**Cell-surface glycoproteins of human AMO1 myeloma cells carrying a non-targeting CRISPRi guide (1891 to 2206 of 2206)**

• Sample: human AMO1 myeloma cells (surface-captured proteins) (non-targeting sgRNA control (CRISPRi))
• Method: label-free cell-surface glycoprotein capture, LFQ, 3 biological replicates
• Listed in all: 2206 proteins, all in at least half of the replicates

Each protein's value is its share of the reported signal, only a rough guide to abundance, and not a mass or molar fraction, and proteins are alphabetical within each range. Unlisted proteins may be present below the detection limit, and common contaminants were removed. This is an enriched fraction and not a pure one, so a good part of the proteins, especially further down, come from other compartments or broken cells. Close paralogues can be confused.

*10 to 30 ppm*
gene,protein,annotated_in
ADAM9,Disintegrin and metalloproteinase domain-containing protein 9,cell membrane and secreted
ADRM1,Proteasomal ubiquitin receptor ADRM1,cytoplasm and nucleus
ALG11,"GDP-Man:Man(3)GlcNAc(2)-PP-Dol alpha-1,2-mannosyltransferase",endoplasmic reticulum
ANKZF1,tRNA endonuclease ANKZF1,cytoplasm
AP1S1,AP-1 complex subunit sigma-1A,Golgi and cytoplasmic vesicle membrane
APH1A,Gamma-secretase subunit APH-1A,endoplasmic reticulum and Golgi
ARFGEF2,Brefeldin A-inhibited guanine nucleotide-exchange protein 2,cytoplasm and membrane
ARIH1,E3 ubiquitin-protein ligase ARIH1,cytoplasm and nucleus
ARL6IP4,ADP-ribosylation factor-like protein 6-interacting protein 4,nucleus and nucleolus
ARMCX3,Armadillo repeat-containing X-linked protein 3,mitochondrion and cytoplasm
ARPC2,Actin-related protein 2/3 complex subunit 2,cytoplasm and cytoskeleton
ATG3,Ubiquitin-like-conjugating enzyme ATG3,cytoplasm
ATP5ME,"ATP synthase F(0) complex subunit e, mitochondrial",mitochondrion
ATP6V0A2,V-type proton ATPase 116 kDa subunit a 2,cell membrane and endosome membrane
ATPAF1,ATP synthase mitochondrial F1 complex assembly factor 1,mitochondrion
AURKB,Aurora kinase B,nucleus and chromosome
BRIX1,Ribosome biogenesis protein BRX1 homolog,nucleus and nucleolus
BTK,Tyrosine-protein kinase BTK,cytoplasm and cell membrane
CAPG,Macrophage-capping protein,nucleus and cytoplasm
CDK2,Cyclin-dependent kinase 2,cytoplasm and cytoskeleton
CHST12,Carbohydrate sulfotransferase 12,Golgi
CISD1,CDGSH iron-sulfur domain-containing protein 1,mitochondrion
CLCC1,Chloride channel CLIC-like protein 1,endoplasmic reticulum
CMTR1,Cap-specific mRNA (nucleoside-2'-O-)-methyltransferase 1,nucleus
CPSF2,Cleavage and polyadenylation specificity factor subunit 2,nucleus
CRIP1,Cysteine-rich protein 1,
CSTB,Cystatin-B,cytoplasm and nucleus
CWC22,Pre-mRNA-splicing factor CWC22 homolog,nucleus
DAZAP1,DAZ-associated protein 1,cytoplasm and nucleus
DDX49,Probable ATP-dependent RNA helicase DDX49,nucleus and nucleolus
DHCR24,Delta(24)-sterol reductase,endoplasmic reticulum and Golgi
DNAAF5,Dynein axonemal assembly factor 5,cytoplasm and dynein axonemal particle
DNAJC13,DnaJ homolog subfamily C member 13,early endosome and early endosome membrane
DOCK10,Dedicator of cytokinesis protein 10,nucleus and cytoplasm
DOCK11,Dedicator of cytokinesis protein 11,
DPAGT1,UDP-N-acetylglucosamine--dolichyl-phosphate N-acetylglucosaminephosphotransferase,endoplasmic reticulum
DUT,"Deoxyuridine 5'-triphosphate nucleotidohydrolase, mitochondrial",nucleus and mitochondrion
EED,Polycomb protein EED,nucleus and chromosome
ELOB,Elongin-B,nucleus
EMC7,Endoplasmic reticulum membrane protein complex subunit 7,endoplasmic reticulum
EXOSC9,Exosome complex component RRP45,cytoplasm and nucleus
FABP5,Fatty acid-binding protein 5,cytoplasm and nucleus
FAM98B,Protein FAM98B,nucleus and cytoplasm
FECH,"Ferrochelatase, mitochondrial",mitochondrion
FIBP,Acidic fibroblast growth factor intracellular-binding protein,nucleus and endomembrane system
FKBP3,Peptidyl-prolyl cis-trans isomerase FKBP3,nucleus
GBA1,Lysosomal acid glucosylceramidase,lysosome
GDE1,Glycerophosphodiester phosphodiesterase 1,cell membrane and cytoplasmic vesicle membrane
GNL1,Guanine nucleotide-binding protein-like 1,
GPR108,Protein GPR108,Golgi
GPR180,Integral membrane protein GPR180,membrane
GTF2F2,General transcription factor IIF subunit 2,nucleus
GTF3C3,General transcription factor 3C polypeptide 3,nucleus
GXYLT1,Glucoside xylosyltransferase 1,membrane
HACD2,Very-long-chain (3R)-3-hydroxyacyl-CoA dehydratase 2,endoplasmic reticulum
HARS2,"Histidine--tRNA ligase, mitochondrial",mitochondrion
HELLS,Lymphoid-specific helicase,nucleus
HLTF,Helicase-like transcription factor,cytoplasm and nucleus
HPF1,Histone PARylation factor 1,chromosome and nucleus
HSD17B11,Estradiol 17-beta-dehydrogenase 11,endoplasmic reticulum and lipid droplet
IK,Protein Red,nucleus and nucleoplasm
IL16,Pro-interleukin-16,secreted and cytoplasm
IL17RA,Interleukin-17 receptor A,cell membrane and secreted
IL1RAP,Interleukin-1 receptor accessory protein,cell membrane and secreted
IPO11,Importin-11,cytoplasm and nucleus
IPO9,Importin-9,cytoplasm and nucleus
ITCH,E3 ubiquitin-protein ligase Itchy homolog,cell membrane and cytoplasm
KDM3A,Lysine-specific demethylase 3A,cytoplasm and nucleus
KIF21A,Kinesin-like protein KIF21A,cytoplasm and cytoskeleton
KIF4A,Chromosome-associated kinesin KIF4A,nucleus and cytoplasm
L2HGDH,"L-2-hydroxyglutarate dehydrogenase, mitochondrial",mitochondrion
LASP1,LIM and SH3 domain protein 1,cytoplasm and cell cortex
LDAH,Lipid droplet-associated hydrolase,lipid droplet and endoplasmic reticulum
LIN7C/LIN7A,Protein lin-7 homolog C,cell membrane and basolateral cell membrane
LRRFIP1,Leucine-rich repeat flightless-interacting protein 1,nucleus and cytoplasm
MAPK3,Mitogen-activated protein kinase 3,cytoplasm and nucleus
MARK2,Serine/threonine-protein kinase MARK2,cell membrane and cytoplasm
MBNL1/MBNL2/MBNL3,Muscleblind-like protein 1,nucleus and cytoplasm
MFSD10,Major facilitator superfamily domain-containing protein 10,nucleus and cell membrane
MFSD6,Major facilitator superfamily domain-containing protein 6,membrane
MLKL,Mixed lineage kinase domain-like protein,cytoplasm and cell membrane
MRI1,Methylthioribose-1-phosphate isomerase,nucleus and cytoplasm
MRM3,"rRNA methyltransferase 3, mitochondrial",mitochondrion
MRPL12,Large ribosomal subunit protein bL12m,mitochondrion
MRPL22,Large ribosomal subunit protein uL22m,mitochondrion
MRPL38,Large ribosomal subunit protein mL38,mitochondrion
MSTO1,Protein misato homolog 1,mitochondrion and cytoplasm
MUC1,Mucin-1,apical cell membrane and secreted
MYL12A/MYL12B,Myosin regulatory light chain 12A,
NDRG1,Protein NDRG1,cytoplasm and cytosol
NDUFV2,"NADH dehydrogenase [ubiquinone] flavoprotein 2, mitochondrial",mitochondrion
NEK7,Serine/threonine-protein kinase Nek7,nucleus and cytoplasm
NKAP/NKAPL,NF-kappa-B-activating protein,nucleus
NOM1,Nucleolar MIF4G domain-containing protein 1,nucleus and nucleolus
NOMO1,BOS complex subunit NOMO1,endoplasmic reticulum
NOP14,Nucleolar protein 14,nucleus and nucleolus
NRBP1,Nuclear receptor-binding protein,cytoplasm and cell cortex
NRDC,Nardilysin,mitochondrion and cell projection
NUP107,Nuclear pore complex protein Nup107,nucleus and nuclear pore complex
NUP85,Nuclear pore complex protein Nup85,nucleus and nuclear pore complex
NXF1,Nuclear RNA export factor 1,nucleus and nucleoplasm
PGM3,Phosphoacetylglucosamine mutase,
PGRMC1,Membrane-associated progesterone receptor component 1,microsome membrane and smooth endoplasmic reticulum membrane
PIK3R4,Phosphoinositide 3-kinase regulatory subunit 4,late endosome and cytoplasmic vesicle
PIP5K1A,Phosphatidylinositol 4-phosphate 5-kinase type-1 alpha,cell membrane and cytoplasm
PLAA,Phospholipase A-2-activating protein,nucleus and cytoplasm
PM20D2,Xaa-Arg dipeptidase,
POLD2,DNA polymerase delta subunit 2,nucleus
POLD3,DNA polymerase delta subunit 3,cytoplasm and nucleus
POLDIP3,Polymerase delta-interacting protein 3,nucleus and cytoplasm
PPM1L,Protein phosphatase 1L,membrane
PREP,Prolyl endopeptidase,cytoplasm
PRIM1,DNA primase small subunit,
PRKCD,Protein kinase C delta type,cytoplasm and perinuclear region
PSAT1,Phosphoserine aminotransferase,
PTBP3,Polypyrimidine tract-binding protein 3,
PTDSS1,Phosphatidylserine synthase 1,endoplasmic reticulum
RABL3,Rab-like protein 3,
RARS2,"Probable arginine--tRNA ligase, mitochondrial",mitochondrion
RASA4/RASA4B,Ras GTPase-activating protein 4,cytoplasm and cytosol
RASAL3,RAS protein activator like-3,cytoplasm and cell cortex
RB1,Retinoblastoma-associated protein,nucleus and cytoplasm
RBM4/RBM4B,RNA-binding protein 4,nucleus and nucleolus
REPIN1,DNA-binding protein REPIN1,nucleus and cytoplasm
RFC1,Replication factor C subunit 1,nucleus
RFC4,Replication factor C subunit 4,nucleus
RRP1,Ribosomal RNA processing protein 1 homolog A,nucleus and nucleolus
S100A8,Protein S100-A8,secreted and cytoplasm
S100A9,Protein S100-A9,secreted and cytoplasm
SCP2,Sterol carrier protein 2,peroxisome and cytoplasm
SDAD1,Protein SDA1 homolog,nucleus and nucleolus
SELENOI,Ethanolaminephosphotransferase 1,endoplasmic reticulum
SGCE,Epsilon-sarcoglycan,cell membrane and sarcolemma
SH2B2,SH2B adapter protein 2,cytoplasm and cell membrane
SH3GLB2,Endophilin-B2,cytoplasm
SHPK,Sedoheptulokinase,cytoplasm
SKIC2,Superkiller complex protein 2,nucleus and cytoplasm
SKIC8,Superkiller complex protein 8,nucleus and cytoplasm
SLC23A2,Solute carrier family 23 member 2,cell membrane
SLC31A1,High affinity copper uptake protein 1,cell membrane and early endosome membrane
SLCO4A1,Solute carrier organic anion transporter family member 4A1,cell membrane
SMPD4,Sphingomyelin phosphodiesterase 4,endoplasmic reticulum and Golgi
SNTB2,Beta-2-syntrophin,membrane and cytoplasmic vesicle
STAT3,Signal transducer and activator of transcription 3,cytoplasm and nucleus
SUN1,SUN domain-containing protein 1,nucleus
TCIRG1,V-type proton ATPase 116 kDa subunit a 3,membrane
TEX10,Testis-expressed protein 10,nucleus and nucleoplasm
THOC5,THO complex subunit 5,nucleus and cytoplasm
TIMM21,Mitochondrial import inner membrane translocase subunit Tim21,mitochondrion
TIMMDC1,"Complex I assembly factor TIMMDC1, mitochondrial",mitochondrion
TKT,Transketolase,
TM9SF1,Transmembrane 9 superfamily member 1,lysosome and cytoplasmic vesicle
TRMT1L,tRNA (guanine(27)-N(2))-dimethyltransferase,nucleus and nucleolus
TXNDC11,Thioredoxin domain-containing protein 11,endoplasmic reticulum
TXNDC12,Thioredoxin domain-containing protein 12,endoplasmic reticulum
UBE3A,Ubiquitin-protein ligase E3A,cytoplasm and nucleus
UBE4A,Ubiquitin conjugation factor E4 A,cytoplasm
UHRF1,E3 ubiquitin-protein ligase UHRF1,nucleus
UQCRQ,Cytochrome b-c1 complex subunit 8,mitochondrion
UTP3,Something about silencing protein 10,nucleus and nucleolus
VASP,Vasodilator-stimulated phosphoprotein,cytoplasm and cytoskeleton
WDR3,WD repeat-containing protein 3,nucleus and nucleolus
WDR82,WD repeat-containing protein 82,nucleus and chromosome
YY1,Transcriptional repressor protein YY1,nucleus
ZNF598,E3 ubiquitin-protein ligase ZNF598,cytoplasm and cytosol

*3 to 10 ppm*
gene_name,description,annotated_in
AACS,Acetoacetyl-CoA synthetase,cytoplasm and cytosol
AARS2,"Alanine--tRNA ligase, mitochondrial",mitochondrion
ACAP2,"Arf-GAP with coiled-coil, ANK repeat and PH domain-containing protein 2",cell membrane and endosome membrane
ADAM15,Disintegrin and metalloproteinase domain-containing protein 15,endomembrane system and cell junction
ADD1,Alpha-adducin,cytoplasm and cytoskeleton
AGFG1,Arf-GAP domain and FG repeat-containing protein 1,nucleus and cytoplasmic vesicle
AKAP8,A-kinase anchor protein 8,nucleus and nucleolus
ALDH16A1,Aldehyde dehydrogenase family 16 member A1,
ALDH4A1,"Delta-1-pyrroline-5-carboxylate dehydrogenase, mitochondrial",mitochondrion
ALDH6A1,"Methylmalonate-semialdehyde/malonate-semialdehyde dehydrogenase [acylating], mitochondrial",mitochondrion
ALG6,"Dolichyl pyrophosphate Man9GlcNAc2 alpha-1,3-glucosyltransferase",endoplasmic reticulum
ANKRD44,Serine/threonine-protein phosphatase 6 regulatory ankyrin repeat subunit B,
ARAF,Serine/threonine-protein kinase A-Raf,
ARHGAP15,Rho GTPase-activating protein 15,cytoplasm and membrane
ARID2,AT-rich interactive domain-containing protein 2,nucleus
ARIH2,E3 ubiquitin-protein ligase ARIH2,nucleus and cytoplasm
ARMT1,Damage-control phosphatase ARMT1,
ASH2L,Set1/Ash2 histone methyltransferase complex subunit ASH2,nucleus
ATP2C1,Calcium-transporting ATPase type 2C member 1,Golgi
ATP5IF1,"ATPase inhibitor, mitochondrial",mitochondrion
ATP6AP2,Renin receptor,endoplasmic reticulum and lysosome
ATRX,Transcriptional regulator ATRX,nucleus and chromosome
BPTF,Nucleosome-remodeling factor subunit BPTF,cytoplasm and nucleus
C2CD5,C2 domain-containing protein 5,cytoplasmic vesicle membrane and cytoplasm
CASK,Peripheral plasma membrane protein CASK,nucleus and cytoplasm
CCDC59,Thyroid transcription factor 1-associated protein 26,nucleus
CCDC69,Coiled-coil domain-containing protein 69,cytoplasm and cytoskeleton
CCM2,Cerebral cavernous malformations 2 protein,cytoplasm
CD320,CD320 antigen,cell membrane
CDC27,Cell division cycle protein 27 homolog,nucleus and cytoplasm
CDKN2AIP,CDKN2A-interacting protein,nucleus and nucleoplasm
CHSY1,Chondroitin sulfate synthase 1,Golgi and secreted
CLN3,Battenin,lysosome and late endosome
CLPB,Mitochondrial disaggregase,mitochondrion
COG3,Conserved oligomeric Golgi complex subunit 3,Golgi
COPG2,Coatomer subunit gamma-2,cytoplasm and cytosol
COQ5,"2-methoxy-6-polyprenyl-1,4-benzoquinol methylase, mitochondrial",mitochondrion
CYB5B,Cytochrome b5 type B,mitochondrion
DDX56,Probable ATP-dependent RNA helicase DDX56,nucleus and nucleolus
DHX29,ATP-dependent RNA helicase DHX29,cytoplasm
DMAP1,DNA methyltransferase 1-associated protein 1,nucleus and cytoplasm
DNTTIP2,Deoxynucleotidyltransferase terminal-interacting protein 2,nucleus and nucleolus
DPP9,Dipeptidyl peptidase 9,cytoplasm and cytosol
DYNC1LI2,Cytoplasmic dynein 1 light intermediate chain 2,cytoplasm and cytoskeleton
EZH2,Histone-lysine N-methyltransferase EZH2,nucleus
FAM171B,Protein FAM171B,cytoplasmic granule and membrane
FAM174A,Membrane protein FAM174A,membrane
GALNT7,N-acetylgalactosaminyltransferase 7,Golgi
GET4,Golgi to ER traffic protein 4 homolog,cytoplasm and cytosol
GLT8D1,Glycosyltransferase 8 domain-containing protein 1,membrane
GSK3B,Glycogen synthase kinase-3 beta,cytoplasm and nucleus
GTF3C5,General transcription factor 3C polypeptide 5,nucleus
HEATR3,HEAT repeat-containing protein 3,
HIGD1A,"HIG1 domain family member 1A, mitochondrial",mitochondrion
HIP1R,Huntingtin-interacting protein 1-related protein,cytoplasm and perinuclear region
IKZF1,DNA-binding protein Ikaros,nucleus and cytoplasm
ILVBL,2-hydroxyacyl-CoA lyase 2,endoplasmic reticulum
INTS11,Integrator complex subunit 11,nucleus and cytoplasm
ITFG1,T-cell immunomodulatory protein,secreted and membrane
ITGAV,Integrin alpha-V,cell membrane and cell junction
JMJD6,Bifunctional arginine demethylase and lysyl-hydroxylase JMJD6,nucleus and nucleoplasm
JSRP1,Junctional sarcoplasmic reticulum protein 1,sarcoplasmic reticulum membrane and endoplasmic reticulum
KIAA0319L,Dyslexia-associated protein KIAA0319-like protein,cytoplasmic granule membrane and Golgi
KIDINS220,Kinase D-interacting substrate of 220 kDa,membrane and late endosome
KIF2C,Kinesin-like protein KIF2C,cytoplasm and cytoskeleton
LARP4,La-related protein 4,cytoplasm and stress granule
LARP4B,La-related protein 4B,cytoplasm and cytosol
MAN1A2,"Mannosyl-oligosaccharide 1,2-alpha-mannosidase IB",Golgi
MCMBP,Mini-chromosome maintenance complex-binding protein,nucleus
MDC1,Mediator of DNA damage checkpoint protein 1,nucleus and chromosome
MED1,Mediator of RNA polymerase II transcription subunit 1,nucleus
METTL13,eEF1A lysine and N-terminal methyltransferase,cytoplasm and nucleus
METTL16,RNA N(6)-adenosine-methyltransferase METTL16,nucleus and cytoplasm
MGAT3,"Beta-1,4-mannosyl-glycoprotein 4-beta-N-acetylglucosaminyltransferase",Golgi
MLH1,DNA mismatch repair protein Mlh1,nucleus and chromosome
MMS19,MMS19 nucleotide excision repair protein homolog,nucleus and cytoplasm
MRE11,Double-strand break repair protein MRE11,nucleus and chromosome
MRPL14,Large ribosomal subunit protein uL14m,mitochondrion
MRPL18,Large ribosomal subunit protein uL18m,mitochondrion
MRPL47,Large ribosomal subunit protein uL29m,mitochondrion
MYO1C,Unconventional myosin-Ic,cytoplasm and nucleus
MYO5A,Unconventional myosin-Va,
MYORG,Myogenesis-regulating glycosidase,nucleus and endoplasmic reticulum
NAE1,NEDD8-activating enzyme E1 regulatory subunit,cell membrane
NBAS,NBAS subunit of NRZ tethering complex,cytoplasm and endoplasmic reticulum
NCOA5,Nuclear receptor coactivator 5,nucleus
NDUFB11,"NADH dehydrogenase [ubiquinone] 1 beta subcomplex subunit 11, mitochondrial",mitochondrion
NOTCH2,Neurogenic locus notch homolog protein 2,cell membrane and nucleus
NSFL1C,NSFL1 cofactor p47,nucleus and Golgi
NTMT1,N-terminal Xaa-Pro-Lys N-methyltransferase 1,nucleus
NUP133,Nuclear pore complex protein Nup133,nucleus and nuclear pore complex
NUP205,Nuclear pore complex protein Nup205,nucleus and nuclear pore complex
NUP35,Nucleoporin NUP35,nucleus and nuclear pore complex
ORC3,Origin recognition complex subunit 3,nucleus and chromosome
P2RX4,P2X purinoceptor 4,cell membrane and lysosome
P3H1,Prolyl 3-hydroxylase 1,endoplasmic reticulum and secreted
PBXIP1,Pre-B-cell leukemia transcription factor-interacting protein 1,cytoplasm and cytoskeleton
PCNP,PEST proteolytic signal-containing nuclear protein,nucleus
PECAM1,Platelet endothelial cell adhesion molecule,cell membrane and membrane raft
PEX3,Peroxisomal biogenesis factor 3,peroxisome
PIP4K2C,Phosphatidylinositol 5-phosphate 4-kinase type-2 gamma,endoplasmic reticulum and cytoplasm
PKN1,Serine/threonine-protein kinase N1,cytoplasm and nucleus
PLPP3,Phospholipid phosphatase 3,cell membrane and basolateral cell membrane
POLR1G,DNA-directed RNA polymerase I subunit RPA34,nucleus and nucleolus
PPP2R5D,Serine/threonine-protein phosphatase 2A 56 kDa regulatory subunit delta isoform,cytoplasm and nucleus
PPWD1,Peptidylprolyl isomerase domain and WD repeat-containing protein 1,nucleus
PSMB1,Proteasome subunit beta type-1,cytoplasm and nucleus
PSMB5,Proteasome subunit beta type-5,cytoplasm and nucleus
PTPMT1,Phosphatidylglycerophosphatase and protein-tyrosine phosphatase 1,mitochondrion
RAB43,Ras-related protein Rab-43,cytoplasmic vesicle and phagosome
RAB5A,Ras-related protein Rab-5A,cell membrane and early endosome membrane
RAB8B,Ras-related protein Rab-8B,cell membrane and cytoplasmic vesicle
RAP1GDS1,Rap1 GTPase-GDP dissociation stimulator 1,cytoplasm and cytosol
RHOT2,Mitochondrial Rho GTPase 2,mitochondrion
RRM2,Ribonucleoside-diphosphate reductase subunit M2,cytoplasm and nucleus
RSRC1,Serine/Arginine-related protein 53,nucleus and cytoplasm
SARS2,"Serine--tRNA ligase, mitochondrial",mitochondrion
SCAMP1,Secretory carrier-associated membrane protein 1,Golgi and recycling endosome membrane
SEC24B,Protein transport protein Sec24B,cytoplasmic vesicle and copii-coated vesicle membrane
SELENOH,Selenoprotein H,
SEMA7A,Semaphorin-7A,cell membrane
SENP3,Sentrin-specific protease 3,nucleus and nucleolus
SKP1,S-phase kinase-associated protein 1,
SLC12A9,Solute carrier family 12 member 9,cell membrane and lysosome
SLC25A42,Mitochondrial coenzyme A transporter SLC25A42,mitochondrion
SLC35F2,Solute carrier family 35 member F2,membrane
SLC67A1,Solute carrier family 67 member A1,apical cell membrane
SPTAN1,"Spectrin alpha chain, non-erythrocytic 1",cytoplasm and cytoskeleton
STING1,Stimulator of interferon genes protein,endoplasmic reticulum and cytoplasm
STX4,Syntaxin-4,cell membrane and cell projection
STX7,Syntaxin-7,early endosome membrane
TAOK3,Serine/threonine-protein kinase TAO3,cytoplasm and cell membrane
TBC1D10B,TBC1 domain family member 10B,cytoplasm and cell membrane
TCAF2,TRPM8 channel-associated factor 2,cell membrane
TERF2,Telomeric repeat-binding factor 2,nucleus and chromosome
TEX264,Testis-expressed protein 264,endoplasmic reticulum and cytoplasmic vesicle
THAP11,THAP domain-containing protein 11,nucleus and cytoplasm
TLE3,Transducin-like enhancer protein 3,nucleus
TLR7,Toll-like receptor 7,endoplasmic reticulum and endosome
TMEM109,Voltage-gated monoatomic cation channel TMEM109,nucleus and endoplasmic reticulum
TP53BP1,TP53-binding protein 1,nucleus and chromosome
TPD52L2,Tumor protein D54,
TPX2,Targeting protein for Xklp2,nucleus and cytoplasm
UTP20,Small subunit processome component 20 homolog,nucleus and nucleolus
VAMP7,Vesicle-associated membrane protein 7,cytoplasmic vesicle and secretory vesicle membrane
VAMP8,Vesicle-associated membrane protein 8,lysosome and early endosome membrane
WDFY1,WD repeat and FYVE domain-containing protein 1,early endosome
WDR74,WD repeat-containing protein 74,nucleus and nucleolus
ZNF24,Zinc finger protein 24,nucleus
ZPR1,Zinc finger protein ZPR1,nucleus and nucleolus

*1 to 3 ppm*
gene,name,annotated_in
ELL,RNA polymerase II elongation factor ELL,nucleus and cajal body